Title: hoxH (NAD-reducing hydrogenase HoxS subunit beta) in Cupriavidus necator [P22320]

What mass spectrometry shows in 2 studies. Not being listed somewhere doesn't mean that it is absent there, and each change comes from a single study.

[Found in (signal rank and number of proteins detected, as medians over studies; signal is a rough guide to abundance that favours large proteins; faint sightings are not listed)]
  cultured cells  no. 20 of 3100 (2 studies, 6 to 35)

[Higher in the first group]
  5% CO2 vs 0.05% CO2 [Cupriavidus necator H16 strain 2071 autotrophic cultures]: 1.8× (n=3)

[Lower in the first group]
  dilution rate 0.25 per h vs 0.05 per h, both fructose-limited [Cupriavidus necator H16 cells from substrate-limited chemostats]: 4.1× (n=4)